**Small molecules in an ethanol extract of wheat bread**

Wheat bread was extracted in ethanol and profiled by reversed-phase LC-MS/MS in positive ion mode. Compounds were identified by comparing fragment spectra with reference libraries, so the list is short and far from complete.

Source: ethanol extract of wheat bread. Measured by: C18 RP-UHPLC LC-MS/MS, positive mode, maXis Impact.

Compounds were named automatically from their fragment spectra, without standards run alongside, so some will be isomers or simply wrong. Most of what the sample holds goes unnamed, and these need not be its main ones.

• Caffeoylcholine
• Dicoumaroylspermidine
• Feruloylagmatine
• Tryptophan
• Tyrosine

Feruloylagmatine and dicoumaroylspermidine are hydroxycinnamic acid conjugates of amines, a class characteristic of cereal grains such as wheat and barley. Caffeoylcholine is a choline ester of caffeic acid.